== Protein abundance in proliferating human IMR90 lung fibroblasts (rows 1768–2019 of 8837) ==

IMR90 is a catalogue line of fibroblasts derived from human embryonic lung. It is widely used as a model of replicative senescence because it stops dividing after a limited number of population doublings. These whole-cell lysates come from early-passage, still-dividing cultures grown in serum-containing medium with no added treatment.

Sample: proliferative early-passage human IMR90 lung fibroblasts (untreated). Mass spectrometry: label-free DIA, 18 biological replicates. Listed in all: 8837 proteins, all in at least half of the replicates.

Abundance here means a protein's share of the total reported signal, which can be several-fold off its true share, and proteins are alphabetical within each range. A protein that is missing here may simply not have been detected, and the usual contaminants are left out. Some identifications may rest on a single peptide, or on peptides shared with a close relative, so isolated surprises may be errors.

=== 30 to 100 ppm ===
symbol	protein id	description
AAAS	Q9NRG9	Aladin
ACADM	P11310	Medium-chain specific acyl-CoA dehydrogenase, mitochondrial
ADAM9	Q13443	Disintegrin and metalloproteinase domain-containing protein 9
ADD3	Q9UEY8	Gamma-adducin
ADPRS	Q9NX46	ADP-ribosylhydrolase ARH3
AGK	Q53H12	Acylglycerol kinase, mitochondrial
AGPAT1	Q99943	1-acyl-sn-glycerol-3-phosphate acyltransferase alpha
AK3	Q9UIJ7	GTP:AMP phosphotransferase AK3, mitochondrial
AKAP2	AKAP2	
ALDH2	P05091	Aldehyde dehydrogenase, mitochondrial
ANO10	Q9NW15	Anoctamin-10
AP1S2	P56377	AP-1 complex subunit sigma-2
AP3M1	Q9Y2T2	AP-3 complex subunit mu-1
APP	P05067	Amyloid-beta precursor protein
APPL2	Q8NEU8	DCC-interacting protein 13-beta
ARFGAP3	Q9NP61	ADP-ribosylation factor GTPase-activating protein 3
ASCC1	Q8N9N2	Activating signal cointegrator 1 complex subunit 1
ATP5MK	Q96IX5	ATP synthase F(0) complex subunit k, mitochondrial
ATP6AP1	Q15904	V-type proton ATPase subunit S1
ATXN1L	P0C7T5	Ataxin-1-like
BAZ1B	Q9UIG0	Tyrosine-protein kinase BAZ1B
BYSL	Q13895	Bystin
CCDC50	Q8IVM0	Coiled-coil domain-containing protein 50
CCDC6	Q16204	Coiled-coil domain-containing protein 6
CCN1	O00622	CCN family member 1
CDC42BPB	Q9Y5S2	Serine/threonine-protein kinase MRCK beta
CDC5L	Q99459	Cell division cycle 5-like protein
CHD4	Q14839	Chromodomain-helicase-DNA-binding protein 4
CHP1	Q99653	Calcineurin B homologous protein 1
CIAPIN1	Q6FI81	Anamorsin
CLMP	Q9H6B4	CXADR-like membrane protein
CLPX	O76031	ATP-dependent clpX-like chaperone, mitochondrial
COL3A1	P02461	Collagen alpha-1(III) chain
COMMD10	Q9Y6G5	COMM domain-containing protein 10
COX7A2	P14406	Cytochrome c oxidase subunit 7A2, mitochondrial
CPT1A	P50416	Carnitine O-palmitoyltransferase 1, liver isoform
CTBP2	P56545	C-terminal-binding protein 2
CTR9	Q6PD62	RNA polymerase-associated protein CTR9 homolog
CUL1	Q13616	Cullin-1
CUL3	Q13618	Cullin-3
CUL4A	Q13619	Cullin-4A
CUL4B	Q13620	Cullin-4B
CYBRD1	Q53TN4	Plasma membrane ascorbate-dependent reductase CYBRD1
DCTD	P32321	Deoxycytidylate deaminase
DCTN4	Q9UJW0	Dynactin subunit 4
DDAH1	O94760	N(G),N(G)-dimethylarginine dimethylaminohydrolase 1
DDR2	Q16832	Discoidin domain-containing receptor 2
DHX30	Q7L2E3	ATP-dependent RNA helicase DHX30
DIS3	Q9Y2L1	Exosome complex exonuclease RRP44
DNPH1	O43598	5-hydroxymethyl-dUMP N-hydrolase
DOCK7	Q96N67	Dedicator of cytokinesis protein 7
DPP9	Q86TI2	Dipeptidyl peptidase 9
DTD1	Q8TEA8	D-aminoacyl-tRNA deacylase 1
DYNLRB1	Q9NP97	Dynein light chain roadblock-type 1
EIF4E2	O60573	Eukaryotic translation initiation factor 4E type 2
EPS15L1	Q9UBC2	Epidermal growth factor receptor substrate 15-like 1
ERAL1	O75616	GTPase Era, mitochondrial
ERAP2	Q6P179	Endoplasmic reticulum aminopeptidase 2
ERC1	Q8IUD2	ELKS/Rab6-interacting/CAST family member 1
ERGIC3	Q9Y282	Endoplasmic reticulum-Golgi intermediate compartment protein 3
EXOSC9	Q06265	Exosome complex component RRP45
FAHD1	Q6P587	Oxaloacetate tautomerase FAHD1, mitochondrial
FAM120A	Q9NZB2	Constitutive coactivator of PPAR-gamma-like protein 1
FAT1	Q14517	Protocadherin Fat 1
FHL1	Q13642	Four and a half LIM domains protein 1
FHL3	Q13643	Four and a half LIM domains protein 3
FIP1L1	Q6UN15	Pre-mRNA 3'-end-processing factor FIP1
FZD7	O75084	Frizzled-7
GAR1	Q9NY12	H/ACA ribonucleoprotein complex subunit 1
GATD1	Q8NB37	Glutamine amidotransferase-like class 1 domain-containing protein 1
GFUS	Q13630	GDP-L-fucose synthase
GGA1	Q9UJY5	ADP-ribosylation factor-binding protein GGA1
GIT1	Q9Y2X7	ARF GTPase-activating protein GIT1
GJA1	P17302	Gap junction alpha-1 protein
GOLGA3	Q08378	Golgin subfamily A member 3
GPSM1	Q86YR5	G-protein-signaling modulator 1
GSDME	O60443	Gasdermin-E
GSTA4	O15217	Glutathione S-transferase A4
GSTK1	Q9Y2Q3	Glutathione S-transferase kappa 1
GYS1	P13807	Glycogen [starch] synthase, muscle
H1-1	Q02539	Histone H1.1
HEATR1	Q9H583	HEAT repeat-containing protein 1
HECTD1	Q9ULT8	E3 ubiquitin-protein ligase HECTD1
HMOX2	P30519	Heme oxygenase 2
HSD17B11	Q8NBQ5	Estradiol 17-beta-dehydrogenase 11
HSP90AB4P	Q58FF6	Putative heat shock protein HSP 90-beta 4
HSPA13	P48723	Heat shock 70 kDa protein 13
HSPBP1	Q9NZL4	Hsp70-binding protein 1
HUWE1	Q7Z6Z7	E3 ubiquitin-protein ligase HUWE1
IARS2	Q9NSE4	Isoleucine--tRNA ligase, mitochondrial
ICMT	O60725	Protein-S-isoprenylcysteine O-methyltransferase
IDE	P14735	Insulin-degrading enzyme
IER3IP1	Q9Y5U9	Immediate early response 3-interacting protein 1
IGLL5	B9A064	Immunoglobulin lambda-like polypeptide 5
IK	Q13123	Protein Red
IPO11	Q9UI26	Importin-11
ISG15	P05161	Ubiquitin-like protein ISG15
IST1	P53990	IST1 homolog
KIF15	Q9NS87	Kinesin-like protein KIF15
KIFBP	Q96EK5	KIF-binding protein
KPNA4	O00629	Importin subunit alpha-3
KRT18	P05783	Keratin, type I cytoskeletal 18
LAMTOR1	Q6IAA8	Ragulator complex protein LAMTOR1
LARP4B	Q92615	La-related protein 4B
LDLR	P01130	Low-density lipoprotein receptor
LNPK	Q9C0E8	Endoplasmic reticulum junction formation protein lunapark
LRBA	P50851	Lipopolysaccharide-responsive and beige-like anchor protein
LRRFIP2	Q9Y608	Leucine-rich repeat flightless-interacting protein 2
LSM4	Q9Y4Z0	U6 snRNA-associated Sm-like protein LSm4
LSM8	O95777	U6 snRNA-associated Sm-like protein LSm8
LXN	Q9BS40	Latexin
LYPLA1	O75608	Acyl-protein thioesterase 1
MAGED1	Q9Y5V3	Melanoma-associated antigen D1
MAGT1	Q9H0U3	Dolichyl-diphosphooligosaccharide--protein glycosyltransferase subunit MAGT1
MAPK3	P27361	Mitogen-activated protein kinase 3
MAVS	Q7Z434	Mitochondrial antiviral-signaling protein
METTL26	Q96S19	Methyltransferase-like 26
MICAL2	O94851	[F-actin]-monooxygenase MICAL2
MPZL1	O95297	Myelin protein zero-like protein 1
MRI1	Q9BV20	Methylthioribose-1-phosphate isomerase
MRPL1	Q9BYD6	Large ribosomal subunit protein uL1m
MRPL11	Q9Y3B7	Large ribosomal subunit protein uL11m
MRPL38	Q96DV4	Large ribosomal subunit protein mL38
MRPL39	Q9NYK5	Large ribosomal subunit protein mL39
MRPL47	Q9HD33	Large ribosomal subunit protein uL29m
MT-ND1	P03886	NADH-ubiquinone oxidoreductase chain 1
MTREX	P42285	Exosome RNA helicase MTR4
MYO6	Q9UM54	Unconventional myosin-VI
NAE1	Q13564	NEDD8-activating enzyme E1 regulatory subunit
NAPG	Q99747	Gamma-soluble NSF attachment protein
NAT10	Q9H0A0	RNA cytidine acetyltransferase
NCOR1	O75376	Nuclear receptor corepressor 1
NDUFA10	O95299	NADH dehydrogenase [ubiquinone] 1 alpha subcomplex subunit 10, mitochondrial
NDUFA5	Q16718	NADH dehydrogenase [ubiquinone] 1 alpha subcomplex subunit 5
NELFCD	Q8IXH7	Negative elongation factor C/D
NOC2L	Q9Y3T9	Nucleolar complex protein 2 homolog
NPLOC4	Q8TAT6	Nuclear protein localization protein 4 homolog
NT5C2	P49902	Cytosolic purine 5'-nucleotidase
NUBP1	P53384	Cytosolic Fe-S cluster assembly factor NUBP1
NUDCD1	Q96RS6	NudC domain-containing protein 1
NUP160	Q12769	Nuclear pore complex protein Nup160
NUP43	Q8NFH3	Nucleoporin Nup43
NUP58	Q9BVL2	Nucleoporin p58/p45
NXN	Q6DKJ4	Nucleoredoxin
OGA	O60502	Protein O-GlcNAcase
OSTC	Q9NRP0	Oligosaccharyltransferase complex subunit OSTC
PAF1	Q8N7H5	RNA polymerase II-associated factor 1 homolog
PARP4	Q9UKK3	Protein mono-ADP-ribosyltransferase PARP4
PCYT1A	P49585	Choline-phosphate cytidylyltransferase A
PCYT2	Q99447	Ethanolamine-phosphate cytidylyltransferase
PDE5A	O76074	cGMP-specific 3',5'-cyclic phosphodiesterase
PDGFRB	P09619	Platelet-derived growth factor receptor beta
PDK1	Q15118	[Pyruvate dehydrogenase (acetyl-transferring)] kinase isozyme 1, mitochondrial
PELP1	Q8IZL8	Proline-, glutamic acid- and leucine-rich protein 1
PFDN1	O60925	Prefoldin subunit 1
PGAM5	Q96HS1	Serine/threonine-protein phosphatase PGAM5, mitochondrial
PGM2L1	Q6PCE3	Glucose 1,6-bisphosphate synthase
PLAA	Q9Y263	Phospholipase A-2-activating protein
PMVK	Q15126	Phosphomevalonate kinase
PNN	Q9H307	Pinin
POFUT2	Q9Y2G5	GDP-fucose protein O-fucosyltransferase 2
POLR1D	POLR1D	
POLR2B	P30876	DNA-directed RNA polymerase II subunit RPB2
POLR2C	P19387	DNA-directed RNA polymerase II subunit RPB3
POP1	Q99575	Ribonucleases P/MRP protein subunit POP1
PPIH	O43447	Peptidyl-prolyl cis-trans isomerase H
PRPF3	O43395	U4/U6 small nuclear ribonucleoprotein Prp3
PRPF6	O94906	Pre-mRNA-processing factor 6
PTGES2	Q9H7Z7	Prostaglandin E synthase 2
PTPN14	Q15678	Tyrosine-protein phosphatase non-receptor type 14
PVR	P15151	Poliovirus receptor
PWP1	Q13610	Periodic tryptophan protein 1 homolog
PYGL	P06737	Glycogen phosphorylase, liver form
QDPR	P09417	Dihydropteridine reductase
QRICH1	Q2TAL8	Transcriptional regulator QRICH1
RANBP3	Q9H6Z4	Ran-binding protein 3
RASA1	P20936	Ras GTPase-activating protein 1
RBM42	Q9BTD8	RNA-binding protein 42
RFC5	P40937	Replication factor C subunit 5
RNF114	Q9Y508	E3 ubiquitin-protein ligase RNF114
RP2	O75695	Protein XRP2
RTL8C	RTL8C	
RWDD1	Q9H446	RWD domain-containing protein 1
S100A16	Q96FQ6	Protein S100-A16
SCAMP2	O15127	Secretory carrier-associated membrane protein 2
SDF4	Q9BRK5	45 kDa calcium-binding protein
SEC24A	O95486	Protein transport protein Sec24A
SEC24B	O95487	Protein transport protein Sec24B
SEC63	Q9UGP8	Translocation protein SEC63 homolog
SENP8	Q96LD8	Sentrin-specific protease 8
SERINC1	Q9NRX5	Serine incorporator 1
SERPINF1	P36955	Pigment epithelium-derived factor
SGTB	Q96EQ0	Small glutamine-rich tetratricopeptide repeat-containing protein beta
SIGMAR1	Q99720	Sigma non-opioid intracellular receptor 1
SLC39A14	Q15043	Metal cation symporter ZIP14
SLC7A1	P30825	High affinity cationic amino acid transporter 1
SMAD3	P84022	Mothers against decapentaplegic homolog 3
SMAP2	Q8WU79	Stromal membrane-associated protein 2
SMARCA5	O60264	SWI/SNF-related matrix-associated actin-dependent regulator of chromatin subfamily A member 5
SPATS2L	Q9NUQ6	SPATS2-like protein
SPTLC2	O15270	Serine palmitoyltransferase 2
SRSF5	Q13243	Serine/arginine-rich splicing factor 5
STK39	Q9UEW8	STE20/SPS1-related proline-alanine-rich protein kinase
STXBP3	O00186	Syntaxin-binding protein 3
SUGP2	Q8IX01	SURP and G-patch domain-containing protein 2
SYAP1	Q96A49	Synapse-associated protein 1
SYMPK	Q92797	Symplekin
TCIRG1	Q13488	V-type proton ATPase 116 kDa subunit a 3
TES	Q9UGI8	Testin
TIGAR	Q9NQ88	Fructose-2,6-bisphosphatase TIGAR
TIMM44	O43615	Mitochondrial import inner membrane translocase subunit TIM44
TIMP1	P01033	Metalloproteinase inhibitor 1
TK1	P04183	Thymidine kinase, cytosolic
TMED4	Q7Z7H5	Transmembrane emp24 domain-containing protein 4
TMED7	Q9Y3B3	Transmembrane emp24 domain-containing protein 7
TMEM165	Q9HC07	Putative divalent cation/proton antiporter TMEM165
TMEM59	Q9BXS4	Transmembrane protein 59
TMEM87A	Q8NBN3	Transmembrane protein 87A
TNKS1BP1	Q9C0C2	182 kDa tankyrase-1-binding protein
TOMM20	Q15388	Mitochondrial import receptor subunit TOM20 homolog
TP53I3	Q53FA7	Quinone oxidoreductase PIG3
TPBG	Q13641	Trophoblast glycoprotein
TRAPPC2L	Q9UL33	Trafficking protein particle complex subunit 2-like protein
TRHDE	Q9UKU6	Thyrotropin-releasing hormone-degrading ectoenzyme
TRIP12	Q14669	E3 ubiquitin-protein ligase TRIP12
TSG101	Q99816	Tumor susceptibility gene 101 protein
U2SURP	O15042	U2 snRNP-associated SURP motif-containing protein
UBE2S	Q16763	Ubiquitin-conjugating enzyme E2 S
UBLCP1	Q8WVY7	Ubiquitin-like domain-containing CTD phosphatase 1
UBQLN2	Q9UHD9	Ubiquilin-2
UBTF	P17480	Nucleolar transcription factor 1
UCHL5	Q9Y5K5	Ubiquitin carboxyl-terminal hydrolase isozyme L5
UFC1	Q9Y3C8	Ubiquitin-fold modifier-conjugating enzyme 1
UFL1	O94874	E3 UFM1-protein ligase 1
UMPS	P11172	Uridine 5'-monophosphate synthase
UQCR10	Q9UDW1	Cytochrome b-c1 complex subunit 9
UTRN	P46939	Utrophin
VAMP5	O95183	Vesicle-associated membrane protein 5
VCPIP1	Q96JH7	Deubiquitinating protein VCPIP1
VKORC1L1	Q8N0U8	Vitamin K epoxide reductase complex subunit 1-like protein 1
WASF2	Q9Y6W5	Actin-binding protein WASF2
WBP11	Q9Y2W2	WW domain-binding protein 11
WDR18	Q9BV38	WD repeat-containing protein 18
WDR43	Q15061	WD repeat-containing protein 43
WDR44	Q5JSH3	WD repeat-containing protein 44
XPO5	Q9HAV4	Exportin-5
YIPF4	Q9BSR8	Protein YIPF4
YTHDF2	Q9Y5A9	YTH domain-containing family protein 2
ZC3HAV1	Q7Z2W4	Zinc finger CCCH-type antiviral protein 1
ZFR	Q96KR1	Zinc finger RNA-binding protein
ZNRD2	O60232	Protein ZNRD2
ZRANB2	O95218	Zinc finger Ran-binding domain-containing protein 2